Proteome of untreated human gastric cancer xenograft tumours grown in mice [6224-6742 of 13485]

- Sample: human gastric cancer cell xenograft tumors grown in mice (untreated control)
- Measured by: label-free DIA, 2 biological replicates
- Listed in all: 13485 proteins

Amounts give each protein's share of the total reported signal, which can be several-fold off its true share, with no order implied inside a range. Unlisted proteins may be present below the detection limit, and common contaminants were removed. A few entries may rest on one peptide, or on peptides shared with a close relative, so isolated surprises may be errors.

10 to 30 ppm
- AAGAB from Homo sapiens
- ABHD4 from Homo sapiens
- Ablim2 from Mus musculus
- ACAD8 from Homo sapiens
- ACADL from Homo sapiens
- ACADS from Homo sapiens
- Acadvl from Mus musculus
- Acot13 from Mus musculus
- Acsl1 from Mus musculus
- ACTR8 from Homo sapiens
- Adar from Mus musculus
- Add3 from Mus musculus
- Adk from Mus musculus
- Adprh from Mus musculus
- AGAP3 from Homo sapiens
- Agk from Mus musculus
- AGPAT1 from Homo sapiens
- AGPAT2 from Homo sapiens
- AGPAT3 from Homo sapiens
- Agps from Mus musculus
- Agrn from Mus musculus
- Ahctf1 from Mus musculus
- Ak1 from Mus musculus
- AKAP1 from Homo sapiens
- AKAP11 from Homo sapiens
- Akr7a2 from Mus musculus
- Akt2 from Mus musculus
- ALG10 from Homo sapiens
- ALKBH5 from Homo sapiens
- ANAPC2 from Homo sapiens
- ANAPC5 from Homo sapiens
- Anapc5 from Mus musculus
- ANKHD1 from Homo sapiens
- ANO6 from Homo sapiens
- AP1G2 from Homo sapiens
- Ap5z1 from Mus musculus
- APBA3 from Homo sapiens
- APC from Homo sapiens
- Arhgap22 from Mus musculus
- ARHGAP23 from Homo sapiens
- Arhgef1 from Mus musculus
- ARID2 from Homo sapiens
- ASB6 from Homo sapiens
- ASPA from Homo sapiens
- ATF6B from Homo sapiens
- ATG13 from Homo sapiens
- ATP6V1H from Homo sapiens
- Atp8a1 from Mus musculus
- B3GLCT from Homo sapiens
- Bcap31 from Mus musculus
- Bclaf1 from Mus musculus
- BCR from Homo sapiens
- BECN1 from Homo sapiens
- BLOC1S3 from Homo sapiens
- BRD3 from Homo sapiens
- BRPF1 from Homo sapiens
- BTD from Homo sapiens
- C1orf122 from Homo sapiens
- C1orf174 from Homo sapiens
- C4orf33 from Homo sapiens
- C6 from Homo sapiens
- C6orf89 from Homo sapiens
- CACTIN from Homo sapiens
- CANT1 from Homo sapiens
- CAPN7 from Homo sapiens
- CARD19 from Homo sapiens
- Ccdc124 from Mus musculus
- CCDC91 from Homo sapiens
- CCN1 from Homo sapiens
- CCNB2 from Homo sapiens
- CCND1 from Homo sapiens
- CCNT2 from Homo sapiens
- Cct7 from Mus musculus
- Ccz1 from Mus musculus
- CD320 from Homo sapiens
- Cd34 from Mus musculus
- Cd38 from Mus musculus
- Cd48 from Mus musculus
- Cd93 from Mus musculus
- CDAN1 from Homo sapiens
- CDC42BPA from Homo sapiens
- CDCA3 from Homo sapiens
- CDCA5 from Homo sapiens
- Cdh24 from Mus musculus
- CDKN2AIP from Homo sapiens
- CEMIP2 from Homo sapiens
- CENPB from Homo sapiens
- CENPO from Homo sapiens
- CEP76 from Homo sapiens
- CERS5 from Homo sapiens
- CHCHD1 from Homo sapiens
- Chchd2 from Mus musculus
- CHD2 from Homo sapiens
- CHM from Homo sapiens
- CIAO3 from Homo sapiens
- Cisd1 from Mus musculus
- CKLF from Homo sapiens
- CMYA5 from Homo sapiens
- Cnih4 from Mus musculus
- CNTROB from Homo sapiens
- Colgalt1 from Mus musculus
- COMTD1 from Homo sapiens
- Coq8a from Mus musculus
- Cox7a2 from Mus musculus
- Cpt1a from Mus musculus
- Cr1l from Mus musculus
- CROT from Homo sapiens
- Ctnnd1 from Mus musculus
- CXorf38 from Homo sapiens
- DCAF6 from Homo sapiens
- DDA1 from Homo sapiens
- DDB2 from Homo sapiens
- DDHD1 from Homo sapiens
- DDX19B from Homo sapiens
- Ddx21 from Mus musculus
- Dek from Mus musculus
- DERA from Homo sapiens
- DERL2 from Homo sapiens
- DGUOK from Homo sapiens
- Dhrs11 from Mus musculus
- Dhrs7 from Mus musculus
- DHX35 from Homo sapiens
- DIPK1A from Homo sapiens
- Dnajb4 from Mus musculus
- Dnajc8 from Mus musculus
- DOCK9 from Homo sapiens
- Dpp3 from Mus musculus
- DPP8 from Homo sapiens
- DRC1 from Homo sapiens
- DSEL from Homo sapiens
- DTNBP1 from Homo sapiens
- DUS2 from Homo sapiens
- DUSP5 from Homo sapiens
- ECT2 from Homo sapiens
- EGLN1 from Homo sapiens
- Eif2s2 from Mus musculus
- Eif3g from Mus musculus
- Elp1 from Mus musculus
- ELP4 from Homo sapiens
- ELP6 from Homo sapiens
- Emd from Mus musculus
- EMP3 from Homo sapiens
- EMSY from Homo sapiens
- Eng from Mus musculus
- EPB41L1 from Homo sapiens
- Epdr1 from Mus musculus
- ERBIN from Homo sapiens
- ERI1 from Homo sapiens
- ESS2 from Homo sapiens
- EXD2 from Homo sapiens
- EXOG from Homo sapiens
- Fah from Mus musculus
- FAM241A from Homo sapiens
- FAM3A from Homo sapiens
- FAM76B from Homo sapiens
- FAM83D from Homo sapiens
- FAM98C from Homo sapiens
- FAR1 from Homo sapiens
- FASTKD2 from Homo sapiens
- Fbln5 from Mus musculus
- FBXW11 from Homo sapiens
- FEZ2 from Homo sapiens
- FGFBP1 from Homo sapiens
- Fgl2 from Mus musculus
- FLYWCH2 from Homo sapiens
- FNBP4 from Homo sapiens
- FNDC3B from Homo sapiens
- FRMD8 from Homo sapiens
- Fstl1 from Mus musculus
- Gaa from Mus musculus
- GAPDHS from Homo sapiens
- Gatad2a from Mus musculus
- GGCX from Homo sapiens
- GIMAP7 from Homo sapiens
- GLA from Homo sapiens
- GLE1 from Homo sapiens
- Gmip from Mus musculus
- Gmps from Mus musculus
- Gns from Mus musculus
- Gorasp2 from Mus musculus
- Gpaa1 from Mus musculus
- GPATCH4 from Homo sapiens
- GPN1 from Homo sapiens
- GPR107 from Homo sapiens
- Gpx4 from Mus musculus
- Grn from Mus musculus
- Gstk1 from Mus musculus
- GSTM2 from Homo sapiens
- GTF2E2 from Homo sapiens
- HACE1 from Homo sapiens
- Hars1 from Mus musculus
- HAUS2 from Homo sapiens
- HEATR5A from Homo sapiens
- HEG1 from Homo sapiens
- HERC6 from Homo sapiens
- HINT3 from Homo sapiens
- Hnrnph2 from Mus musculus
- HSPA12A from Homo sapiens
- Hspb7 from Mus musculus
- Htra1 from Mus musculus
- Htra2 from Mus musculus
- Ifi205a from Mus musculus
- IFI44L from Homo sapiens
- IFT122 from Homo sapiens
- IFT43 from Homo sapiens
- IFT80 from Homo sapiens
- Igf2r from Mus musculus
- Igfals from Mus musculus
- INCENP from Homo sapiens
- INTS5 from Homo sapiens
- IPPK from Homo sapiens
- IRAK1 from Homo sapiens
- Itgb3 from Mus musculus
- Itpa from Mus musculus
- ITSN1 from Homo sapiens
- Jpt1 from Mus musculus
- KANSL3 from Homo sapiens
- KATNA1 from Homo sapiens
- Kcnab2 from Mus musculus
- KCT2 from Homo sapiens
- KDM2A from Homo sapiens
- KIF3B from Homo sapiens
- KIFAP3 from Homo sapiens
- KIFC3 from Homo sapiens
- KLC4 from Homo sapiens
- KLHL4 from Homo sapiens
- KLHL8 from Homo sapiens
- Klkb1 from Mus musculus
- Kpnb1 from Mus musculus
- Lactb from Mus musculus
- LAMTOR2 from Homo sapiens
- Ldah from Mus musculus
- LDLRAP1 from Homo sapiens
- Lpl from Mus musculus
- LRATD2 from Homo sapiens
- LRRC14 from Homo sapiens
- Ly6c1 from Mus musculus
- LZTR1 from Homo sapiens
- MADD from Homo sapiens
- MAFG from Homo sapiens
- Map1s from Mus musculus
- Masp2 from Mus musculus
- MASTL from Homo sapiens
- Mat2b from Mus musculus
- MBLAC1 from Homo sapiens
- MBOAT1 from Homo sapiens
- Mcm3 from Mus musculus
- Mcpt4 from Mus musculus
- MCUR1 from Homo sapiens
- MED11 from Homo sapiens
- MED22 from Homo sapiens
- METTL1 from Homo sapiens
- METTL2B from Homo sapiens
- METTL5 from Homo sapiens
- Mgll from Mus musculus
- MGST2 from Homo sapiens
- MINK1 from Homo sapiens
- Mmp2 from Mus musculus
- MNAT1 from Homo sapiens
- MOB2 from Homo sapiens
- Morc3 from Mus musculus
- MPG from Homo sapiens
- Mri1 from Mus musculus
- MRPL30 from Homo sapiens
- MRPL32 from Homo sapiens
- Mtap from Mus musculus
- MTFP1 from Homo sapiens
- MTFR1 from Homo sapiens
- Mthfd2 from Mus musculus
- MTMR10 from Homo sapiens
- MTX3 from Homo sapiens
- Mug2 from Mus musculus
- Mydgf from Mus musculus
- MYH11 from Homo sapiens
- Myo18a from Mus musculus
- NAA80 from Homo sapiens
- NAGA from Homo sapiens
- Nagk from Mus musculus
- NBDY from Homo sapiens
- Ndufa5 from Mus musculus
- Ndufa8 from Mus musculus
- Ndufb11 from Mus musculus
- Ndufb3 from Mus musculus
- Ndufs2 from Mus musculus
- Ndufs7 from Mus musculus
- NEDD4 from Homo sapiens
- NEMP1 from Homo sapiens
- NFAT5 from Homo sapiens
- NFATC2IP from Homo sapiens
- NHS from Homo sapiens
- Nif3l1 from Mus musculus
- NISCH from Homo sapiens
- NLE1 from Homo sapiens
- NLRX1 from Homo sapiens
- Nmi from Mus musculus
- NOL8 from Homo sapiens
- Nomo1 from Mus musculus
- Nrap from Mus musculus
- NRBP2 from Homo sapiens
- NRK from Homo sapiens
- NTPCR from Homo sapiens
- NUB1 from Homo sapiens
- Nucb2 from Mus musculus
- NUDT15 from Homo sapiens
- NUDT16L1 from Homo sapiens
- Nup155 from Mus musculus
- Optn from Mus musculus
- ORAI1 from Homo sapiens
- ORC6 from Homo sapiens
- Ormdl2 from Mus musculus
- Osgepl1 from Mus musculus
- Otud4 from Mus musculus
- OTULINL from Homo sapiens
- OXR1 from Homo sapiens
- P01675 – Ig kappa chain V-VI region XRPC 44 from Mus musculus
- Parp4 from Mus musculus
- PCTP from Homo sapiens
- PDCD2L from Homo sapiens
- Pdcd5 from Mus musculus
- Pdia5 from Mus musculus
- PDK1 from Homo sapiens
- PDSS2 from Homo sapiens
- Pfdn2 from Mus musculus
- Pfkl from Mus musculus
- Phb1 from Mus musculus
- PHF23 from Homo sapiens
- PHKA2 from Homo sapiens
- Phkg1 from Mus musculus
- PHKG2 from Homo sapiens
- PI4K2B from Homo sapiens
- Pigs from Mus musculus
- PIK3R1 from Homo sapiens
- PIK3R2 from Homo sapiens
- PIKFYVE from Homo sapiens
- Pir from Mus musculus
- PLBD2 from Homo sapiens
- PLEK2 from Homo sapiens
- PLEKHM1 from Homo sapiens
- Plin3 from Mus musculus
- Plod1 from Mus musculus
- Plod3 from Mus musculus
- Pltp from Mus musculus
- Pmm2 from Mus musculus
- Pnma1 from Mus musculus
- Pnn from Mus musculus
- POC5 from Homo sapiens
- POGLUT2 from Homo sapiens
- Polb from Mus musculus
- POLR1F from Homo sapiens
- POLR3F from Homo sapiens
- POM121 from Homo sapiens
- Pon1 from Mus musculus
- POP4 from Homo sapiens
- Ppm1a from Mus musculus
- Ppm1g from Mus musculus
- PPP2R2D from Homo sapiens
- PPP2R3A from Homo sapiens
- PPP6R1 from Homo sapiens
- Ppp6r1 from Mus musculus
- Preb from Mus musculus
- Prkdc from Mus musculus
- PRODH from Homo sapiens
- Psmb4 from Mus musculus
- Psmd9 from Mus musculus
- PTER from Homo sapiens
- Ptpn23 from Mus musculus
- Ptpra from Mus musculus
- PTTG1IP from Homo sapiens
- PXMP2 from Homo sapiens
- RAB11FIP2 from Homo sapiens
- RAB12 from Homo sapiens
- RAB20 from Homo sapiens
- Rab3gap2 from Mus musculus
- Rad21 from Mus musculus
- RALBP1 from Homo sapiens
- Ranbp3 from Mus musculus
- Rangap1 from Mus musculus
- Rars1 from Mus musculus
- RASA2 from Homo sapiens
- Raver1 from Mus musculus
- RBBP6 from Homo sapiens
- RBMX2 from Homo sapiens
- RC3H1 from Homo sapiens
- Rcbtb2 from Mus musculus
- RCOR3 from Homo sapiens
- RFK from Homo sapiens
- RGS12 from Homo sapiens
- RNF146 from Homo sapiens
- RNF220 from Homo sapiens
- RNGTT from Homo sapiens
- RPAP1 from Homo sapiens
- Rrm1 from Mus musculus
- RRP36 from Homo sapiens
- RtcA from Mus musculus
- Ruvbl2 from Mus musculus
- RXRB from Homo sapiens
- RYBP from Homo sapiens
- Safb2 from Mus musculus
- SAMD4B from Homo sapiens
- SAP130 from Homo sapiens
- Sarnp from Mus musculus
- SCAF1 from Homo sapiens
- Scfd1 from Mus musculus
- Scly from Mus musculus
- SCN11A from Homo sapiens
- SEC11C from Homo sapiens
- SELENOS from Homo sapiens
- Serbp1 from Mus musculus
- Sgta from Mus musculus
- SH2D4A from Homo sapiens
- Sh3bp1 from Mus musculus
- Sh3kbp1 from Mus musculus
- SHC3 from Homo sapiens
- Shmt2 from Mus musculus
- SIRT1 from Homo sapiens
- Slc25a12 from Mus musculus
- SLC25A19 from Homo sapiens
- Slc25a24 from Mus musculus
- SLC25A40 from Homo sapiens
- SLC27A1 from Homo sapiens
- SLC30A9 from Homo sapiens
- SLC9A7 from Homo sapiens
- Smc4 from Mus musculus
- SMG7 from Homo sapiens
- Snap23 from Mus musculus
- Snrnp200 from Mus musculus
- SNX11 from Homo sapiens
- SORBS3 from Homo sapiens
- Spp1 from Mus musculus
- Spryd4 from Mus musculus
- STAMBPL1 from Homo sapiens
- STARD7 from Homo sapiens
- Stat2 from Mus musculus
- STEAP1B from Homo sapiens
- Sts from Mus musculus
- Suclg1 from Mus musculus
- Syne2 from Mus musculus
- SYNPO from Homo sapiens
- SYNRG from Homo sapiens
- SYTL2 from Homo sapiens
- TAB2 from Homo sapiens
- TAF10 from Homo sapiens
- TAMM41 from Homo sapiens
- TANC1 from Homo sapiens
- TBC1D10B from Homo sapiens
- TBC1D17 from Homo sapiens
- TBC1D22A from Homo sapiens
- TCHH from Homo sapiens
- TCIRG1 from Homo sapiens
- Tecr from Mus musculus
- TEX30 from Homo sapiens
- TFE3 from Homo sapiens
- THTPA from Homo sapiens
- Thyn1 from Mus musculus
- Tlr3 from Mus musculus
- TMED7 from Homo sapiens
- TMEM106B from Homo sapiens
- Tmem14c from Mus musculus
- TMEM268 from Homo sapiens
- TMEM35B from Homo sapiens
- TMEM41B from Homo sapiens
- TMT1A from Homo sapiens
- TNIK from Homo sapiens
- TOPBP1 from Homo sapiens
- TOR4A from Homo sapiens
- TOX4 from Homo sapiens
- TRAF3 from Homo sapiens
- TRIM32 from Homo sapiens
- TRIP4 from Homo sapiens
- TSC2 from Homo sapiens
- TSEN34 from Homo sapiens
- Tsnax from Mus musculus
- TSPY2/TSPY3/TSPY4/… from Homo sapiens
- Ttc1 from Mus musculus
- TTC7A from Homo sapiens
- Ttc7a from Mus musculus
- Ttll12 from Mus musculus
- TYSND1 from Homo sapiens
- Tyw1 from Mus musculus
- Uba2 from Mus musculus
- UBAC1 from Homo sapiens
- UBE2J1 from Homo sapiens
- UBE3B from Homo sapiens
- Ufsp2 from Mus musculus
- Unc119b from Mus musculus
- Unc93b1 from Mus musculus
- Urod from Mus musculus
- USF2 from Homo sapiens
- Uso1 from Mus musculus
- USP1 from Homo sapiens
- USP11 from Homo sapiens
- Usp24 from Mus musculus
- USP28 from Homo sapiens
- USP32 from Homo sapiens
- Usp4 from Mus musculus
- USP48 from Homo sapiens
- VAV2 from Homo sapiens
- VCAN from Homo sapiens
- Vipas39 from Mus musculus
- VPS26C from Homo sapiens
- VPS37A from Homo sapiens
- Vti1b from Mus musculus
- Was from Mus musculus
- WASF1 from Homo sapiens
- Washc2 from Mus musculus
- WDFY3 from Homo sapiens
- WDR35 from Homo sapiens
- Wdr37 from Mus musculus
- WDR89 from Homo sapiens
- WIPF2 from Homo sapiens
- XIAP from Homo sapiens
- Xpnpep1 from Mus musculus
- YEATS4 from Homo sapiens
- Ykt6 from Mus musculus
- Zfand6 from Mus musculus
- ZFYVE16 from Homo sapiens
- ZGPAT from Homo sapiens
- ZNF346 from Homo sapiens
- ZNF629 from Homo sapiens